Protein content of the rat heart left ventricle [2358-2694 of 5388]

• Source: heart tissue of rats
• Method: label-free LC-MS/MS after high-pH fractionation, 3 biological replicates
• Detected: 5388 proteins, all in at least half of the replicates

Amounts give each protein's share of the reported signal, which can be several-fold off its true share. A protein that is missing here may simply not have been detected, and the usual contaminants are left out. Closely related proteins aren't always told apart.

• Scfd2 – sec1 family domain containing 2; 20 ppm
• Eepd1 – Endonuclease/exonuclease/phosphatase family domain-containing protein 1; 20 ppm
• Smap2 – small ArfGAP2; 19 ppm
• Xpo7 – exportin 7; 19 ppm
• Gatc – Glutamyl-tRNA(Gln) amidotransferase subunit C, mitochondrial; 19 ppm
• Snrpf – small nuclear ribonucleoprotein polypeptide F; 19 ppm
• Dennd4c – DENN/MADD domain containing 4C; 19 ppm
• Gpc4 – glypican 4; 19 ppm
• Hpcal1 – Hippocalcin-like protein 1; 19 ppm
• Klc2 – kinesin light chain 2; 19 ppm
• Fkbp5 – FK506 binding protein 5; 19 ppm
• Lgmn – legumain; 19 ppm
• Ube2g1 – Ubiquitin-conjugating enzyme E2 G1; 19 ppm
• Msrb2 – Methionine-R-sulfoxide reductase B2, mitochondrial; 19 ppm
• Elp3 – elongator acetyltransferase complex subunit 3; 19 ppm
• Sts – steroid sulfatase (microsomal), isozyme S; 19 ppm
• Hook3 – hook microtubule-tethering protein 3; 19 ppm
• Emc2 – ER membrane protein complex subunit 2; 19 ppm
• Plbd1 – Phospholipase B-like 1; 19 ppm
• Ube3a – ubiquitin protein ligase E3A; 19 ppm
• Efl1 – elongation factor Tu GTP binding domain containing 1; 19 ppm
• Polr2b – polymerase (RNA) II (DNA directed) polypeptide B; 19 ppm
• Tefm – transcription elongation factor, mitochondrial; 19 ppm
• Ankmy2 – ankyrin repeat and MYND domain containing 2; 19 ppm
• Tmem33 – transmembrane protein 33; 19 ppm
• Chmp1a – charged multivesicular body protein 1A; 19 ppm
• Ppp2r3a – protein phosphatase 2, regulatory subunit B, alpha; 19 ppm
• Bcap29 – B-cell receptor-associated protein 29; 19 ppm
• LOC683897 – similar to Protein C6orf203; 19 ppm
• Svil – supervillin; 19 ppm
• Sart3 – squamous cell carcinoma antigen recognized by T-cells 3; 19 ppm
• Zw10 – zw10 kinetochore protein; 19 ppm
• Sh3gl1 – Endophilin-A2; 19 ppm
• ENSRNOG00000047963 – Uncharacterized protein; 19 ppm
• Wnk1 – Serine/threonine-protein kinase WNK1; 19 ppm
• Tbc1d9b – TBC1 domain family, member 9B (with GRAM domain); 19 ppm
• Ppm1k – Protein phosphatase Mn(2+)-dependent 1K; 19 ppm
• Bdh2 – 3-hydroxybutyrate dehydrogenase, type 2; 19 ppm
• Dnajc7 – DnaJ (Hsp40) homolog, subfamily C, member 7; 19 ppm
• Gnaq – guanine nucleotide binding protein (G protein), q polypeptide; 19 ppm
• Ogn – mimecan-like; 19 ppm
• Cotl1 – coactosin-like F-actin binding protein 1; 19 ppm
• Mrpl30 – Large ribosomal subunit protein uL30m; 19 ppm
• Lnpk – limb and neural patterns; 19 ppm
• ENSRNOG00000008840 – similar to motile sperm domain containing 1; 19 ppm
• Tbcd – tubulin folding cofactor D; 19 ppm
• Lrrc4b – Leucine-rich repeat-containing protein 4B; 19 ppm
• Arfip1 – ADP-ribosylation factor interacting protein 1; 19 ppm
• Hnrnpul1 – heterogeneous nuclear ribonucleoprotein U-like 1; 19 ppm
• Ilf2 – interleukin enhancer binding factor 2; 19 ppm
• Ankfy1 – ankyrin repeat and FYVE domain containing 1; 19 ppm
• Pcbd1 – pterin-4 alpha-carbinolamine dehydratase/dimerization cofactor of hepatocyte nuclear factor 1 alpha; 19 ppm
• Slc12a4 – Solute carrier family 12 member 4; 19 ppm
• Ythdf3 – YTH domain family, member 3; 19 ppm
• Lrpap1 – Alpha-2-macroglobulin receptor-associated protein; 19 ppm
• Poglut3 – Protein O-glucosyltransferase 3; 19 ppm
• Tsn – translin; 19 ppm
• Akr1e2 – 1,5-anhydro-D-fructose reductase; 19 ppm
• Cacna2d2 – calcium channel, voltage-dependent, alpha 2/delta subunit 2; 18 ppm
• Snap23 – synaptosomal-associated protein 23; 18 ppm
• Cr1l – complement component (3b/4b) receptor 1-like; 18 ppm
• Snx9 – sorting nexin 9; 18 ppm
• Kctd12b – similar to potassium channel tetramerisation domain containing 12b; 18 ppm
• Dad1 – defender against cell death 1; 18 ppm
• Ifi47 – interferon gamma inducible protein 47; 18 ppm
• Rbbp4 – retinoblastoma binding protein 4; 18 ppm
• Mrpl48 – mitochondrial ribosomal protein L48; 18 ppm
• Stt3a – STT3A, subunit of the oligosaccharyltransferase complex (catalytic); 18 ppm
• Sntb2 – syntrophin, beta 2; 18 ppm
• Mocs2 – molybdenum cofactor synthesis 2; 18 ppm
• Sema7a – semaphorin 7A, GPI membrane anchor; 18 ppm
• Mpp6 – membrane protein, palmitoylated 6 (MAGUK p55 subfamily member 6); 18 ppm
• Mrps10 – Small ribosomal subunit protein uS10m; 18 ppm
• Dctn4 – Dynactin subunit 4; 18 ppm
• Snf8 – Vacuolar-sorting protein SNF8; 18 ppm
• Fbxo40 – F-box protein 40; 18 ppm
• Golga2 – Golgin subfamily A member 2; 18 ppm
• Dmac2 – Distal membrane-arm assembly complex protein 2; 18 ppm
• Anks1a – ankyrin repeat and sterile alpha motif domain containing 1A; 18 ppm
• "MARCH5" – septin 4; 18 ppm
• Rbm20 – RNA-binding protein 20; 18 ppm
• Acox3 – acyl-CoA oxidase 3, pristanoyl; 18 ppm
• Swap70 – SWAP switching B-cell complex 70; 18 ppm
• Slc20a2 – Sodium-dependent phosphate transporter 2; 18 ppm
• Fdps – farnesyl diphosphate synthase; 18 ppm
• Itfg3 – integrin alpha FG-GAP repeat containing 3; 18 ppm
• Dusp23 – dual specificity phosphatase 23; 18 ppm
• Akt2 – v-akt murine thymoma viral oncogene homolog 2; 18 ppm
• Nek9 – NIMA-related kinase 9; 18 ppm
• Mia2 – cutaneous T-cell lymphoma-associated antigen 5 homolog; 18 ppm
• Fkbp15 – FK506 binding protein 15; 18 ppm
• Cpb2 – Carboxypeptidase B2; 18 ppm
• Tor1aip1 – Torsin-1A-interacting protein 1; 18 ppm
• Fam185a – family with sequence similarity 185, member A; 18 ppm
• Safb – scaffold attachment factor B; 18 ppm
• Mrpl17 – Large ribosomal subunit protein bL17m; 18 ppm
• Kank3 – KN motif and ankyrin repeat domains 3; 18 ppm
• Tnik – TRAF2 and NCK interacting kinase; 18 ppm
• Cecr5 – cat eye syndrome chromosome region, candidate 5; 18 ppm
• Sec24b – SEC24 family member B; 18 ppm
• Itgav – integrin alpha V; 18 ppm
• Ist1 – increased sodium tolerance 1 homolog (yeast); 18 ppm
• Cnp – 2,3-cyclic nucleotide 3 phosphodiesterase; 18 ppm
• Pycard – PYD and CARD domain containing; 18 ppm
• H2az1 – Histone H2A.Z; 18 ppm
• Lsm5 – similar to LSM5 homolog, U6 small nuclear RNA associated; 18 ppm
• Apip – APAF1 interacting protein; 18 ppm
• Wipi1 – WD repeat domain, phosphoinositide interacting 1; 18 ppm
• Rap1b – RAP1B, member of RAS oncogene family; 18 ppm
• Ddi2 – DNA-damage inducible protein 2; 18 ppm
• Tsta3 – tissue specific transplantation antigen P35B; 18 ppm
• Hnrnpdl – Heterogeneous nuclear ribonucleoprotein D-like; 18 ppm
• Pyurf – Protein preY, mitochondrial; 18 ppm
• Nudcd3 – NudC domain containing 3; 18 ppm
• Sephs1 – selenophosphate synthetase 1; 18 ppm
• Wfs1 – Wolfram syndrome 1 (wolframin); 18 ppm
• Fam98a – family with sequence similarity 98, member A; 18 ppm
• Eefsec – eukaryotic elongation factor, selenocysteine-tRNA-specific; 18 ppm
• Snrpe – small nuclear ribonucleoprotein E-like; 18 ppm
• Tmed7 – Transmembrane emp24 domain-containing protein 7; 18 ppm
• Bola2 – BolA-like protein 2-like; 18 ppm
• Cxadr – Coxsackievirus and adenovirus receptor homolog; 18 ppm
• Tomm5 – translocase of outer mitochondrial membrane 5 homolog-like; 18 ppm
• Gna11 – guanine nucleotide binding protein, alpha 11; 18 ppm
• Celf2 – CUGBP, Elav-like family member 2; 18 ppm
• Micall1 – MICAL-like protein 1; 18 ppm
• Nt5c3b – 7-methylguanosine phosphate-specific 5'-nucleotidase; 17 ppm
• Lsamp – Limbic system-associated membrane protein; 17 ppm
• Apex1 – APEX nuclease (multifunctional DNA repair enzyme) 1; 17 ppm
• Enpp3 – ectonucleotide pyrophosphatase/phosphodiesterase 3; 17 ppm
• Nbea – neurobeachin; 17 ppm
• Cmc2 – C-x(9)-C motif containing 2; 17 ppm
• Copz1 – coatomer protein complex, subunit zeta 1; 17 ppm
• Scn5a – sodium channel, voltage-gated, type V, alpha subunit; 17 ppm
• Mob1a – MOB kinase activator 1A; 17 ppm
• Sypl1 – synaptophysin-like 1; 17 ppm
• Ccpg1 – cell cycle progression 1; 17 ppm
• Scyl2 – SCY1-like 2 (S. cerevisiae); 17 ppm
• Grhpr – glyoxylate reductase/hydroxypyruvate reductase; 17 ppm
• Osgepl1 – tRNA N6-adenosine threonylcarbamoyltransferase, mitochondrial; 17 ppm
• Rab3gap1 – similar to RAB3 GTPase-activating protein; 17 ppm
• Guf1 – GUF1 GTPase homolog (S. cerevisiae); 17 ppm
• Mybbp1a – MYB binding protein (P160) 1a; 17 ppm
• Sun2 – Sad1 and UNC84 domain containing 2; 17 ppm
• Galk2 – N-acetylgalactosamine kinase; 17 ppm
• Scarb2 – scavenger receptor class B, member 2; 17 ppm
• Timm22 – Mitochondrial import inner membrane translocase subunit Tim22; 17 ppm
• Mcu – mitochondrial calcium uniporter; 17 ppm
• Stt3b – STT3B, subunit of the oligosaccharyltransferase complex (catalytic); 17 ppm
• Ppp6c – protein phosphatase 6, catalytic subunit; 17 ppm
• Abcc1 – ATP-binding cassette, subfamily C (CFTR/MRP), member 1; 17 ppm
• Kif1c – kinesin family member 1C; 17 ppm
• Usp19 – ubiquitin specific peptidase 19; 17 ppm
• ENSRNOG00000045728 – hypothetical protein LOC100360726; 17 ppm
• Polr2g – DNA-directed RNA polymerase II subunit RPB7; 17 ppm
• Gbf1 – golgi brefeldin A resistant guanine nucleotide exchange factor 1; 17 ppm
• Triobp – TRIO and F-actin binding protein; 17 ppm
• Echdc3 – enoyl CoA hydratase domain containing 3; 17 ppm
• Lactb – lactamase, beta; 17 ppm
• Lyn – Tyrosine-protein kinase Lyn; 17 ppm
• Cbx3 – chromobox homolog 3; 17 ppm
• LOC690000 – similar to CG3740-PA; 17 ppm
• Cyp20a1 – cytochrome P450, family 20, subfamily a, polypeptide 1; 17 ppm
• Trappc3 – trafficking protein particle complex 3; 17 ppm
• Csnk1a1 – casein kinase 1, alpha 1; 17 ppm
• Fadd – Fas (TNFRSF6)-associated via death domain; 17 ppm
• Sf3a3 – splicing factor 3a, subunit 3; 17 ppm
• Syt1 – Synaptotagmin-1; 17 ppm
• Serpinb9 – serpin peptidase inhibitor, clade B (ovalbumin), member 9; 17 ppm
• Ssr1 – signal sequence receptor, alpha; 17 ppm
• Cfd – complement factor D (adipsin); 17 ppm
• Sgpl1 – sphingosine-1-phosphate lyase 1; 17 ppm
• Hsdl1 – hydroxysteroid dehydrogenase like 1; 17 ppm
• RGD1566134 – alpha-2u globulin PGCL5; 17 ppm
• Ppcs – phosphopantothenoylcysteine synthetase; 17 ppm
• Tm9sf4 – transmembrane 9 superfamily protein member 4; 17 ppm
• Shmt1 – serine hydroxymethyltransferase 1 (soluble); 17 ppm
• Cd2ap – CD2-associated protein; 17 ppm
• Ppox – protoporphyrinogen oxidase; 17 ppm
• Mrpl43 – mitochondrial ribosomal protein L43; 17 ppm
• Cyth1 – Cytohesin-1; 17 ppm
• Gdpd1 – glycerophosphodiester phosphodiesterase domain containing 1; 17 ppm
• P4ha1 – prolyl 4-hydroxylase, alpha polypeptide I; 16 ppm
• Rbm25l1 – RNA binding motif protein 25-like 1; 16 ppm
• Itgb3 – Integrin beta-3; 16 ppm
• Guk1 – guanylate kinase 1; 16 ppm
• Agxt2l2 – alanine--glyoxylate aminotransferase 2-like 2-like; 16 ppm
• Fam120b – family with sequence similarity 120B; 16 ppm
• Nup155 – nucleoporin 155; 16 ppm
• Pabpn1 – poly(A) binding protein, nuclear 1; 16 ppm
• Thnsl1 – threonine synthase-like 1 (S. cerevisiae); 16 ppm
• Exoc3 – exocyst complex component 3; 16 ppm
• Dhrs7 – dehydrogenase/reductase (SDR family) member 7; 16 ppm
• Minpp1 – multiple inositol-polyphosphate phosphatase 1; 16 ppm
• Ube4a – ubiquitination factor E4A; 16 ppm
• Sik3 – SIK family kinase 3; 16 ppm
• Hn1 – hematological and neurological expressed 1; 16 ppm
• Tubb3 – Tubulin beta-3 chain; 16 ppm
• Adm – Pro-adrenomedullin; 16 ppm
• RGD1565829 – Protein RGD1565829; 16 ppm
• Dnajc3 – DnaJ homolog subfamily C member 3; 16 ppm
• Gclc – Glutamate--cysteine ligase catalytic subunit; 16 ppm
• Uba5 – Ubiquitin-like modifier-activating enzyme 5; 16 ppm
• Plekhf1 – Pleckstrin homology domain-containing family F member 1; 16 ppm
• Ccar1 – cell division cycle and apoptosis regulator 1; 16 ppm
• Pdcd6 – Programmed cell death protein 6; 16 ppm
• Tcof1 – Treacher Collins-Franceschetti syndrome 1; 16 ppm
• Acaca – acetyl-CoA carboxylase alpha; 16 ppm
• Rilp – Rab interacting lysosomal protein; 16 ppm
• LOC691921 – hypothetical protein LOC691921; 16 ppm
• Ptk2 – protein tyrosine kinase 2; 16 ppm
• Paip1 – poly(A) binding protein interacting protein 1; 16 ppm
• Thumpd1 – THUMP domain containing 1; 16 ppm
• Raph1 – Ras association (RalGDS/AF-6) and pleckstrin homology domains 1; 16 ppm
• Diaph1 – diaphanous-related formin 1; 16 ppm
• Scrib – scribbled planar cell polarity protein; 16 ppm
• Nup133 – nucleoporin 133; 16 ppm
• Cpd – carboxypeptidase D; 16 ppm
• Twf1 – twinfilin actin-binding protein 1; 16 ppm
• Alcam – activated leukocyte cell adhesion molecule; 16 ppm
• Preb – prolactin regulatory element binding; 16 ppm
• Pds5b – PDS5, regulator of cohesion maintenance, homolog B (S. cerevisiae); 16 ppm
• Larp4 – La ribonucleoprotein domain family, member 4; 16 ppm
• Fam213b – family with sequence similarity 213, member B; 16 ppm
• Ppp1r13l – protein phosphatase 1, regulatory subunit 13 like; 16 ppm
• Gstm5 – Glutathione S-transferase Mu 5; 16 ppm
• Emd – emerin; 16 ppm
• Rasip1 – Ras interacting protein 1; 16 ppm
• Gmds – GDP-mannose 4, 6-dehydratase; 16 ppm
• Cc2d1b – Coiled-coil and C2 domain-containing protein 1B; 16 ppm
• Tcerg1 – transcription elongation regulator 1; 16 ppm
• Elac2 – elaC ribonuclease Z 2; 16 ppm
• ENSRNOG00000046420 – Uncharacterized protein; 16 ppm
• RGD1311345 – similar to CG9752-PA; 16 ppm
• Atp6v0d1 – ATPase, H+ transporting, lysosomal V0 subunit D1; 16 ppm
• Tpmt – thiopurine S-methyltransferase; 16 ppm
• Slc25a10 – Mitochondrial dicarboxylate carrier; 16 ppm
• Galk1 – galactokinase 1; 16 ppm
• Spg20 – spastic paraplegia 20 (Troyer syndrome); 16 ppm
• Arrb1 – arrestin, beta 1; 16 ppm
• Rab2b – RAB2B, member RAS oncogene family; 16 ppm
• Trappc6b – trafficking protein particle complex 6B; 16 ppm
• Trim63 – E3 ubiquitin-protein ligase TRIM63; 15 ppm
• Epb41l3 – erythrocyte membrane protein band 4.1-like 3; 15 ppm
• Rasa1 – RAS p21 protein activator (GTPase activating protein) 1; 15 ppm
• Mcfd2 – multiple coagulation factor deficiency 2; 15 ppm
• Vti1b – vesicle transport through interaction with t-SNAREs 1B; 15 ppm
• Dnajb12 – DnaJ (Hsp40) homolog, subfamily B, member 12; 15 ppm
• Apcs – amyloid P component, serum; 15 ppm
• Ubxn4 – UBX domain protein 4; 15 ppm
• Sumo2 – Small ubiquitin-related modifier 2; 15 ppm
• Eif2ak2 – eukaryotic translation initiation factor 2-alpha kinase 2; 15 ppm
• Ngly1 – Peptide-N(4)-(N-acetyl-beta-glucosaminyl)asparagine amidase; 15 ppm
• Rpl38 – Large ribosomal subunit protein eL38; 15 ppm
• Sec63 – SEC63 homolog (S. cerevisiae); 15 ppm
• Acsl6 – acyl-CoA synthetase long-chain family member 6; 15 ppm
• Rufy1 – RUN and FYVE domain containing 1; 15 ppm
• Exoc2 – exocyst complex component 2; 15 ppm
• Vbp1 – von Hippel-Lindau binding protein 1; 15 ppm
• Scn7a – Sodium channel protein type 7 subunit alpha; 15 ppm
• C8g – complement component 8, gamma polypeptide; 15 ppm
• Slc25a34 – solute carrier family 25, member 34; 15 ppm
• Cdc5l – Cell division cycle 5-like protein; 15 ppm
• Cpn2 – carboxypeptidase N, polypeptide 2; 15 ppm
• Tspan8 – tetraspanin 8; 15 ppm
• Gpam – glycerol-3-phosphate acyltransferase, mitochondrial; 15 ppm
• Trim30c – tripartite motif-containing 5; 15 ppm
• Dynll2 – Dynein light chain 2, cytoplasmic; 15 ppm
• Rmdn3 – Regulator of microtubule dynamics protein 3; 15 ppm
• Slc25a51 – Mitochondrial nicotinamide adenine dinucleotide transporter SLC25A51; 15 ppm
• C4bpa – complement component 4 binding protein, alpha; 15 ppm
• Glb1 – galactosidase, beta 1; 15 ppm
• Nme3 – NME/NM23 nucleoside diphosphate kinase 3; 15 ppm
• C8a – complement component 8, alpha polypeptide; 15 ppm
• Ctsl – cathepsin L; 15 ppm
• Oma1 – OMA1 zinc metallopeptidase; 15 ppm
• Psmb10 – proteasome (prosome, macropain) subunit, beta type 10; 15 ppm
• Pip4k2b – Phosphatidylinositol 5-phosphate 4-kinase type-2 beta; 15 ppm
• Coa7 – cytochrome c oxidase assembly factor 7; 15 ppm
• Eif2b4 – Translation initiation factor eIF2B subunit delta; 15 ppm
• Stk24 – serine/threonine kinase 24; 15 ppm
• Phkg1 – Phosphorylase b kinase gamma catalytic chain, skeletal muscle/heart isoform; 15 ppm
• S100a13 – S100 calcium binding protein A13; 15 ppm
• Mrpl23 – mitochondrial ribosomal protein L23; 15 ppm
• Cdk5rap1 – CDK5 regulatory subunit associated protein 1; 15 ppm
• Hmgn5 – high mobility group nucleosome binding domain 5; 15 ppm
• Nfkb1 – nuclear factor of kappa light polypeptide gene enhancer in B-cells 1; 15 ppm
• Emc8 – ER membrane protein complex subunit 8; 15 ppm
• Mrpl18 – mitochondrial ribosomal protein L18; 15 ppm
• Ubqln2 – ubiquilin 2; 15 ppm
• Snrpa1 – U2 small nuclear ribonucleoprotein polypeptide A-like; 15 ppm
• Pglyrp2 – peptidoglycan recognition protein 2; 15 ppm
• Dnajb11 – DnaJ (Hsp40) homolog, subfamily B, member 11; 15 ppm
• Ctnna3 – catenin (cadherin associated protein), alpha 3; 15 ppm
• Itga2b – integrin, alpha 2B; 15 ppm
• Fxr2 – fragile X mental retardation, autosomal homolog 2; 15 ppm
• Itpr3 – inositol 1,4,5-trisphosphate receptor, type 3; 15 ppm
• S100a16 – S100 calcium binding protein A16; 15 ppm
• Mief2 – mitochondrial elongation factor 2; 15 ppm
• Nudt4 – nudix (nucleoside diphosphate linked moiety X)-type motif 4; 15 ppm
• Ppp6r1 – protein phosphatase 6, regulatory subunit 1; 15 ppm
• Ppp2r5c – protein phosphatase 2, regulatory subunit B, gamma; 14 ppm
• Strn4 – striatin, calmodulin binding protein 4; 14 ppm
• Pgam5 – phosphoglycerate mutase family member 5; 14 ppm
• Mdn1 – midasin homolog (yeast); 14 ppm
• Ppm1g – protein phosphatase, Mg2+/Mn2+ dependent, 1G; 14 ppm
• Lonp2 – Lon protease homolog 2, peroxisomal; 14 ppm
• Hnrnph2 – Heterogeneous nuclear ribonucleoprotein H2; 14 ppm
• Rufy3 – RUN and FYVE domain containing 3; 14 ppm
• Cpsf6 – cleavage and polyadenylation specific factor 6, 68kDa; 14 ppm
• Dkc1 – dyskeratosis congenita 1, dyskerin; 14 ppm
• Tanc1 – tetratricopeptide repeat, ankyrin repeat and coiled-coil containing 1; 14 ppm
• Lpin1 – lipin 1; 14 ppm
• Tstd3 – thiosulfate sulfurtransferase (rhodanese)-like domain containing 3; 14 ppm
• Hebp1 – heme binding protein 1; 14 ppm
• Cmas – cytidine monophosphate N-acetylneuraminic acid synthetase; 14 ppm
• Arhgap17 – Rho GTPase-activating protein 17; 14 ppm
• Pnpla2 – Patatin-like phospholipase domain-containing protein 2; 14 ppm
• App – amyloid beta (A4) precursor protein; 14 ppm
• Wipf3 – WAS/WASL interacting protein family, member 3; 14 ppm
• Pigs – GPI-anchor transamidase component PIGS; 14 ppm
• Dcaf8 – DDB1 and CUL4 associated factor 8; 14 ppm
• Vps25 – vacuolar protein sorting 25 homolog (S. cerevisiae) (Vps25), mRNA; 14 ppm
• Jak1 – Janus kinase 1; 14 ppm
• Tatdn3 – TatD DNase domain containing 3; 14 ppm
• Hnrnph3 – heterogeneous nuclear ribonucleoprotein H3 (2H9); 14 ppm
• Ubqln4 – ubiquilin 4; 14 ppm
• Fn3krp – fructosamine-3-kinase-related protein; 14 ppm
• Nubp2 – Cytosolic Fe-S cluster assembly factor NUBP2; 14 ppm
• Triap1 – TP53-regulated inhibitor of apoptosis 1-like; 14 ppm
• Abcd1 – ATP-binding cassette, subfamily D (ALD), member 1; 14 ppm
• Ensa – Alpha-endosulfine; 14 ppm
• Rgs6 – regulator of G-protein signaling 6; 14 ppm
• Pdp2 – [Pyruvate dehydrogenase [acetyl-transferring]]-phosphatase 2, mitochondrial; 14 ppm
• Slc25a19 – solute carrier family 25 (mitochondrial thiamine pyrophosphate carrier), member 19; 14 ppm
• Fnta – farnesyltransferase, CAAX box, alpha; 14 ppm
• Eif4g3 – eukaryotic translation initiation factor 4 gamma, 3; 14 ppm